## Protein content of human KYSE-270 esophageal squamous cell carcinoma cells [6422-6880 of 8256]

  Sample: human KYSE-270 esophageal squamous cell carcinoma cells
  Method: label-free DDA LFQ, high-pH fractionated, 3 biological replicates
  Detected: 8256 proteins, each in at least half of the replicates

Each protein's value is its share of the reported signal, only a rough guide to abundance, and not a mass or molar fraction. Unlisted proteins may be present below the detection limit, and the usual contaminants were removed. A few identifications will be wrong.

SMARCD3: 3.6 ppm; MCF2L: 3.6 ppm; TMEM222: 3.6 ppm; COL6A2: 3.6 ppm; CDK18: 3.6 ppm; ELL2: 3.6 ppm; ARMC5: 3.6 ppm; MAZ: 3.6 ppm; LMBRD2: 3.6 ppm; RAD51: 3.5 ppm; METTL8: 3.5 ppm; MAPKAPK2: 3.5 ppm; CCDC102A: 3.5 ppm; CTBS: 3.5 ppm; SRGAP1: 3.5 ppm; UNCX: 3.5 ppm; VWA2: 3.5 ppm; DNMBP: 3.5 ppm; RBM23: 3.5 ppm; HMCN2: 3.5 ppm; MMAA: 3.5 ppm.
CMIP: 3.5 ppm; STARD3NL: 3.5 ppm; MTFR2: 3.5 ppm; DLL3: 3.5 ppm; PPP1R14A: 3.5 ppm; SUV39H2: 3.5 ppm; PTGES: 3.5 ppm; MPV17L2: 3.5 ppm; CCDC88A: 3.5 ppm; ORMDL3: 3.5 ppm; FAM3A: 3.5 ppm; TMEM231: 3.5 ppm; CDYL2: 3.5 ppm; IFRD2: 3.5 ppm; STAP2: 3.5 ppm; SYNPO: 3.5 ppm; PDPK1/PDPK2P: 3.5 ppm; LRRC42: 3.5 ppm; MAP3K4: 3.5 ppm; ST6GAL1: 3.5 ppm; NEK3: 3.5 ppm.
CDK2AP1/CDK2AP2: 3.5 ppm; TRAFD1: 3.5 ppm; HCN4: 3.5 ppm; APOBEC3F: 3.5 ppm; TMEM179B: 3.5 ppm; FRMD6: 3.5 ppm; PRR14: 3.4 ppm; OARD1: 3.4 ppm; CLCN3: 3.4 ppm; STK11IP: 3.4 ppm; POLR1H: 3.4 ppm; SLC25A38: 3.4 ppm; CXorf38: 3.4 ppm; GORASP1: 3.4 ppm; WDR45: 3.4 ppm; CARD11: 3.4 ppm, seen in 2 of 3; FOXP4: 3.4 ppm; RXYLT1: 3.4 ppm; NGFR: 3.4 ppm; IFT56: 3.4 ppm; HOMEZ: 3.4 ppm.
WDR7: 3.4 ppm; MSRB3: 3.4 ppm; ASXL2: 3.4 ppm; ZNF740: 3.4 ppm; PTCD2: 3.4 ppm; TTYH3: 3.4 ppm; INPP1: 3.4 ppm; ALAD: 3.4 ppm; C5orf24: 3.4 ppm; KLHDC3: 3.4 ppm; HDHD2: 3.4 ppm; GEMIN7: 3.4 ppm; CR2: 3.4 ppm; CHCHD5: 3.4 ppm; FKRP: 3.4 ppm; RADIL: 3.4 ppm; CTDNEP1: 3.4 ppm; IFT122: 3.4 ppm; CMTM3: 3.4 ppm; SRA1: 3.4 ppm; MFSD6: 3.4 ppm.
EAPP: 3.4 ppm; FGD5: 3.4 ppm; IRAK1: 3.4 ppm; UVRAG: 3.4 ppm; ATF2: 3.4 ppm; CCDC120: 3.4 ppm; CDKN2AIPNL: 3.3 ppm; KDM6A: 3.3 ppm; ZNF646: 3.3 ppm; LRRC45: 3.3 ppm; DYRK1A: 3.3 ppm; TUSC2: 3.3 ppm; COP1: 3.3 ppm; IPO13: 3.3 ppm; IMPA2: 3.3 ppm; ZCCHC7: 3.3 ppm; IBTK: 3.3 ppm; SPOCK1: 3.3 ppm; RANGRF: 3.3 ppm; RFX3: 3.3 ppm, seen in 2 of 3; CHST3: 3.3 ppm.
ZFAND1: 3.3 ppm; PPM1F: 3.3 ppm; HERPUD2: 3.3 ppm; SOS1: 3.3 ppm; WDR54: 3.3 ppm; CHRD: 3.3 ppm; DCAF11: 3.3 ppm; POLR3G: 3.3 ppm; ATRAID: 3.3 ppm; RAB30: 3.3 ppm; CLUAP1: 3.3 ppm; SCHIP1/IQCJ-SCHIP1: 3.3 ppm; C2CD3: 3.3 ppm; SLAIN1: 3.3 ppm; FAM133B: 3.3 ppm; NOCT: 3.3 ppm; PCBP3: 3.3 ppm; TXNL4A: 3.3 ppm; ATG2A: 3.3 ppm; SDHAF3: 3.3 ppm; NAB1: 3.3 ppm.
ELF3: 3.3 ppm; CARNMT1: 3.3 ppm; NEIL2: 3.3 ppm; SNTA1: 3.3 ppm; BLTP3B: 3.2 ppm; RRAGA: 3.2 ppm; RABEP2: 3.2 ppm; WHR1: 3.2 ppm; PALD1: 3.2 ppm; AXIN1: 3.2 ppm; FZD2: 3.2 ppm; MATN2: 3.2 ppm; IFT172: 3.2 ppm; PARP10: 3.2 ppm; PRELID3B: 3.2 ppm; CABLES1: 3.2 ppm; SDR39U1: 3.2 ppm; CMTM4: 3.2 ppm; RAD54L2: 3.2 ppm; STK39: 3.2 ppm; NACC2: 3.2 ppm.
GNPDA2: 3.2 ppm; SUGCT: 3.2 ppm; JOSD1: 3.2 ppm; AMMECR1: 3.2 ppm; C6orf120: 3.2 ppm; RNF6: 3.2 ppm; BID: 3.2 ppm; NFKBIA: 3.2 ppm; BTD: 3.2 ppm; HROB: 3.2 ppm; SLC20A2: 3.2 ppm; GATAD1: 3.2 ppm; SELENOH: 3.2 ppm; POGK: 3.2 ppm; LMCD1: 3.2 ppm; PLEKHF1: 3.2 ppm; TSC22D4: 3.2 ppm; TCEANC2: 3.2 ppm; UBR3: 3.2 ppm; TRIM14: 3.2 ppm; HEBP2: 3.2 ppm.
CDK8: 3.2 ppm; TRAF5: 3.2 ppm; IRX2: 3.2 ppm; TVP23C: 3.2 ppm; RLIM: 3.1 ppm; TRAF6: 3.1 ppm; NPRL3: 3.1 ppm; PTAR1: 3.1 ppm; AP1S2: 3.1 ppm; CCDC9: 3.1 ppm; RALBP1: 3.1 ppm; ARRDC1: 3.1 ppm; CDH4: 3.1 ppm; EHD3: 3.1 ppm, seen in 2 of 3; ELP5: 3.1 ppm, seen in 2 of 3; SMUG1: 3.1 ppm; ACTC1/ACTG2/ACTA2: 3.1 ppm, seen in 2 of 3; RNF130: 3.1 ppm; NOS1AP: 3.1 ppm; KCTD15: 3.1 ppm; C6orf89: 3.1 ppm.
MTMR1: 3.1 ppm; SAMD4A: 3.1 ppm; TENM4: 3.1 ppm; STXBP6: 3.1 ppm, seen in 2 of 3; SYS1: 3.1 ppm; GPATCH2: 3.1 ppm; SYTL3: 3.1 ppm; TEAD4: 3.1 ppm; GTF2A2: 3.1 ppm, seen in 2 of 3; SMYD2: 3.1 ppm; AKAP11: 3.1 ppm; HAUS2: 3.1 ppm; ST3GAL1: 3.1 ppm; ING2: 3.1 ppm; ATP2C2: 3.1 ppm; SDHAF4: 3.1 ppm, seen in 2 of 3; RABIF: 3 ppm; RBL2: 3 ppm; YY2: 3 ppm; ARSB: 3 ppm; CUL9: 3 ppm.
CD99: 3 ppm, seen in 2 of 3; RTN4RL2: 3 ppm; IAH1: 3 ppm; ZFYVE26: 3 ppm; APAF1: 3 ppm; BCL7B: 3 ppm; GRK5: 3 ppm; E4F1: 3 ppm; NEGR1: 3 ppm; MT-ND4: 3 ppm; MCM10: 3 ppm; KCTD9: 3 ppm; CTU1: 3 ppm; RFX2: 3 ppm; MMADHC: 3 ppm; ADGRB1: 3 ppm; FBRSL1: 3 ppm; C1D: 3 ppm; CNOT6: 3 ppm; TMEM184C: 3 ppm; IFT80: 3 ppm.
FMNL3: 3 ppm; CA5B: 3 ppm; ZNFX1: 3 ppm; BCL3: 3 ppm; CASP9: 3 ppm; ZCCHC12: 3 ppm; PUS3: 3 ppm; ARHGAP11A: 3 ppm; LTBR: 3 ppm; IL27RA: 3 ppm; MORC4: 2.9 ppm; IFT81: 2.9 ppm; MOCS2: 2.9 ppm; DDX11: 2.9 ppm; ADAP1: 2.9 ppm; ZFAND5: 2.9 ppm; NFYA: 2.9 ppm; TMEM51: 2.9 ppm; CDC34: 2.9 ppm; NKX2-1/NKX2-4: 2.9 ppm; ARHGEF28: 2.9 ppm.
SPRY2: 2.9 ppm; C6orf47: 2.9 ppm; PIK3CB: 2.9 ppm; KIF1B: 2.9 ppm; MR1: 2.9 ppm; WDR91: 2.9 ppm; NAT8L: 2.9 ppm; ELMO2: 2.9 ppm; MLLT10: 2.9 ppm; TMEM164: 2.9 ppm; ABHD5: 2.9 ppm; PRRX2: 2.9 ppm; HSCB: 2.9 ppm; BMP2K: 2.9 ppm; CRELD1: 2.9 ppm, seen in 2 of 3; BMP8A/BMP8B: 2.9 ppm, seen in 2 of 3; KBTBD4: 2.9 ppm; ZWINT: 2.9 ppm; MTHFR: 2.8 ppm; GATA4: 2.8 ppm; TMEM35B: 2.8 ppm.
VAV2: 2.8 ppm; CBX6: 2.8 ppm; GJC1: 2.8 ppm, seen in 2 of 3; TAF1B: 2.8 ppm; IRF2: 2.8 ppm; AP4S1: 2.8 ppm; AIRIM: 2.8 ppm; TOPORS: 2.8 ppm; PEAK1: 2.8 ppm; TSPAN9: 2.8 ppm; PMM1: 2.8 ppm; AMER1: 2.8 ppm; VPS11: 2.8 ppm; ITPRIPL2: 2.8 ppm; COMMD10: 2.8 ppm; ARHGAP21: 2.8 ppm; CDC42EP3: 2.8 ppm; BUB1: 2.8 ppm; TCAF2: 2.8 ppm; RWDD1: 2.8 ppm; CEP68: 2.8 ppm.
GTSE1: 2.8 ppm; TRAPPC13: 2.8 ppm; RAB9B: 2.8 ppm; PLCG2: 2.8 ppm; AP4B1: 2.8 ppm; RUFY2: 2.8 ppm; CDC45: 2.8 ppm; RELB: 2.8 ppm; SMDT1: 2.8 ppm; LRFN4: 2.8 ppm; AP5B1: 2.8 ppm; BSPRY: 2.8 ppm; MARVELD2: 2.8 ppm; MAD2L2: 2.7 ppm; TCHP: 2.7 ppm; SPIRE1: 2.7 ppm; GDE1: 2.7 ppm; BTBD1: 2.7 ppm; TMEM38B: 2.7 ppm; LYSMD2: 2.7 ppm; PPP3CC: 2.7 ppm.
USP43: 2.7 ppm; MARCHF6: 2.7 ppm; KMT5C: 2.7 ppm; RNF31: 2.7 ppm; VANGL2: 2.7 ppm; BLOC1S5: 2.7 ppm; PXMP4: 2.7 ppm; MLST8: 2.7 ppm; SUPT3H: 2.7 ppm; SUSD5: 2.7 ppm; PAGR1: 2.7 ppm, seen in 2 of 3; CDC42SE1: 2.7 ppm, seen in 2 of 3; PWWP3A: 2.7 ppm; MARVELD3: 2.7 ppm; SPTBN4: 2.7 ppm; ITGA1: 2.7 ppm; TMT1B: 2.7 ppm; FAM76A: 2.7 ppm; TULP3: 2.7 ppm; PRDM15: 2.7 ppm; SH3TC1: 2.7 ppm.
PPP1R12C: 2.7 ppm; ABTB2: 2.7 ppm; HOMER1: 2.7 ppm; SUFU: 2.7 ppm; ACAD8: 2.7 ppm; ANGEL1: 2.7 ppm; FBXW8: 2.7 ppm; FOXRED2: 2.7 ppm; MTRF1L: 2.7 ppm; TAOK2: 2.7 ppm; KIFAP3: 2.7 ppm; TMEM208: 2.7 ppm; DEPDC7: 2.7 ppm; CIBAR1: 2.7 ppm; SEC14L2: 2.7 ppm; ZSCAN18: 2.7 ppm; SUPT7L: 2.7 ppm; MBTPS1: 2.7 ppm; GDPGP1: 2.7 ppm; PI4K2B: 2.7 ppm; KATNAL1: 2.7 ppm.
YIF1A: 2.7 ppm; JAG2: 2.7 ppm; CEP164: 2.6 ppm; KCTD21: 2.6 ppm; RPAP2: 2.6 ppm; ZNHIT3: 2.6 ppm; ADARB1: 2.6 ppm; PRKCE: 2.6 ppm; CTDSPL: 2.6 ppm; HMBOX1: 2.6 ppm; PAOX: 2.6 ppm; VSTM4: 2.6 ppm; EME1: 2.6 ppm; FNDC10: 2.6 ppm; NAGS: 2.6 ppm; IFT52: 2.6 ppm; WNT5A: 2.6 ppm; TIGD2: 2.6 ppm; PRKCH: 2.6 ppm; TSPAN3: 2.6 ppm; CHST12: 2.6 ppm.
ADAM23: 2.6 ppm; SNUPN: 2.6 ppm; B4GALNT3: 2.6 ppm; ANKIB1: 2.6 ppm; BRDT: 2.6 ppm; TAF12: 2.6 ppm; MTM1: 2.6 ppm; ARHGEF17: 2.6 ppm; CERS5: 2.6 ppm; PWWP2A: 2.6 ppm; DHX32: 2.6 ppm; SLC67A1: 2.6 ppm; TFPT: 2.6 ppm; FHIP1B: 2.6 ppm; FITM2: 2.6 ppm; SLC38A9: 2.6 ppm; CAPN7: 2.6 ppm; GPN3: 2.6 ppm; NLGN4X/NLGN4Y: 2.6 ppm; TBC1D7: 2.6 ppm, seen in 2 of 3; KCT2: 2.6 ppm.
LMTK2: 2.6 ppm; CASP2: 2.6 ppm; RBIS: 2.6 ppm; PCDHB8: 2.6 ppm; UBE2Q1: 2.6 ppm; ARHGEF12: 2.6 ppm; CPXM1: 2.6 ppm; ASAP3: 2.6 ppm; SIRT7: 2.6 ppm; CASC3: 2.6 ppm; CES2: 2.6 ppm; POT1: 2.5 ppm; WFDC2: 2.5 ppm; COL5A2: 2.5 ppm; GMIP: 2.5 ppm; TLE5: 2.5 ppm; WDR20: 2.5 ppm; PDPN: 2.5 ppm; SMYD3: 2.5 ppm; ACBD7: 2.5 ppm; UBTD2: 2.5 ppm.
FAM168A: 2.5 ppm; WDR81: 2.5 ppm; BICRA: 2.5 ppm; NAT14: 2.5 ppm; ZBTB43: 2.5 ppm; RUNDC1: 2.5 ppm; TMEM185B: 2.5 ppm; FANCM: 2.5 ppm; PIKFYVE: 2.5 ppm; BLOC1S3: 2.5 ppm; MAF1: 2.5 ppm; GAB2: 2.5 ppm; CLDN12: 2.5 ppm; HVCN1: 2.5 ppm; SERINC3: 2.5 ppm; OPTN: 2.5 ppm; SLC26A2: 2.5 ppm; SGMS1: 2.5 ppm; HAUS7: 2.5 ppm; TANGO6: 2.5 ppm; IFI30: 2.5 ppm.
XAGE1A: 2.5 ppm, seen in 2 of 3; ARHGAP32: 2.5 ppm; VGLL4: 2.5 ppm; DLX3: 2.5 ppm; RABGGTA: 2.5 ppm; CPPED1: 2.5 ppm; AIG1: 2.5 ppm; PAX5: 2.5 ppm; PIK3C2B: 2.5 ppm, seen in 2 of 3; SIX3: 2.5 ppm; UBXN8: 2.5 ppm; FA2H: 2.5 ppm; OTX1/OTX2/CRX: 2.5 ppm; SLC39A11: 2.5 ppm; EMC6: 2.5 ppm; NR2F6: 2.5 ppm; ZDHHC3: 2.4 ppm; AFAP1: 2.4 ppm.